Arabidopsis thaliana ZDS1, Zeta-carotene desaturase, chloroplastic/chromoplastic

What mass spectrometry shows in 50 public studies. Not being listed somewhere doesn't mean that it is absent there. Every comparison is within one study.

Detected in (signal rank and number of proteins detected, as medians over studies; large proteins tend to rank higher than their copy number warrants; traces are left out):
leaf epidermis (Arabidopsis thaliana with Fusarium graminearum)  #550 of 3600 (1 study)
seedling  #940 of 4500 (16 studies, middle half 880 to 1500)
leaf epidermis  #920 of 3700 (1 study)
leaf trichomes  #550 of 940 (1 study)
shoot  #1200 of 4400 (5 studies, 780 to 1300)
whole plant  #1300 of 4600 (5 studies, 1100 to 5600)
seedling (Arabidopsis thaliana with Actinacidiphila cocklensis)  #950 of 2400 (1 study)
leaf  #1000 of 2700 (12 studies, middle half 920 to 1400)
seedling (Arabidopsis thaliana with Actinacidiphila bryophytorum)  #990 of 2400 (1 study)
rosette  #1400 of 3800 (3 studies, 820 to 2200)
root  #3000 of 7600 (3 studies, 2700 to 3700)
cell suspension culture  #2700 of 4800 (1 study)
cultured cells  #2400 of 3500 (1 study)
seed  #5100 of 7800 (1 study)

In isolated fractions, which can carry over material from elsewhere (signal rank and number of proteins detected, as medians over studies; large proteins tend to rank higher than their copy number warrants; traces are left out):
leaf, ammonium sulfate fraction  #230 of 1300 (1 study)
leaf, chloroplasts  #320 of 1400 (1 study)
shoot, thylakoids  #780 of 2600 (1 study)

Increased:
seedlings of Arabidopsis thaliana Col-0; clpc1 mutant vs wild type: 1.6x (n=3)
whole seedlings of Arabidopsis thaliana Col-0 grown 3 days in the dark; 24 h white light vs 0 h (etiolated): 3x (n=3)
whole seedlings of Arabidopsis thaliana Col-0 grown 3 days in the dark; 48 h white light vs 0 h (etiolated): 3.9x (n=3)
whole seedlings of Arabidopsis thaliana Col-0 grown 3 days in the dark; 72 h white light vs 0 h (etiolated): 4.9x (n=3)
whole seedlings of Arabidopsis thaliana Col-0 grown 3 days in the dark; 96 h white light vs 0 h (etiolated): 4.8x (n=3)
Arabidopsis thaliana cell suspension cultures; light-grown vs dark-grown: 1.9x (n=4)

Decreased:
Arabidopsis thaliana suspension cell cultures; phosphate vs phosphate-starved: 1.7x (n=4)
Arabidopsis thaliana suspension cell cultures; phosphite vs phosphate-starved: 1.6x (n=4)
seeds of Arabidopsis thaliana accession Cvi-0 vs seeds of Arabidopsis thaliana accession Col-0; Cvi-0 vs Col-0, imbibed seeds, monosomal fraction: 3.3x (n=3)
seeds of Arabidopsis thaliana accession Cvi-0 vs seeds of Arabidopsis thaliana accession Col-0; Cvi-0 vs Col-0, imbibed seeds, polysomal fraction: 2.1x (n=3)
seedlings of Arabidopsis thaliana Col-0; 150 mM NaCl for 2 days vs untreated, in Col-0: 3x (n=3)
6-day-old Arabidopsis thaliana Col-0 seedlings; lincomycin vs untreated, in Col-0: 3.9x (n=3)
6-day-old Arabidopsis thaliana gun1-102 mutant seedlings; lincomycin vs untreated, in gun1-102 mutant: 4.4x (n=3)
whole Arabidopsis thaliana plants; var1-1 mutant vs wild type, under cold stress at 12 °C: 1.9x (n=3)
Arabidopsis thaliana Col-0 plants; nitrogen starvation vs control with nitrogen: 1.8x (n=4)
Arabidopsis thaliana plants; nitrogen starvation vs control with nitrogen, in atg5 knockout: 2.2x (n=4)
Arabidopsis thaliana plants; nitrogen starvation vs control with nitrogen, in atg7 knockout: 2.4x (n=4)
Arabidopsis thaliana plants; nitrogen starvation vs control with nitrogen, in atg8 nine-gene mutant: 1.9x (n=4)

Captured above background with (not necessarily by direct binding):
streptavidin pull-downs of biotinylated proteins from leaves of Arabidopsis thaliana plants; Tic22-TurboID vs no TurboID, Col-0, high light: 5.2x (n=3)
streptavidin pull-downs from 7-day-old Arabidopsis thaliana seedlings expressing TurboID-Venus-ROP6 vs streptavidin pull-downs from 7-day-old Arabidopsis thaliana seedlings expressing TurboID-YFP; TurboID-ROP6 pull-down vs TurboID-YFP alone, both mock-treated: 4.8x (n=3)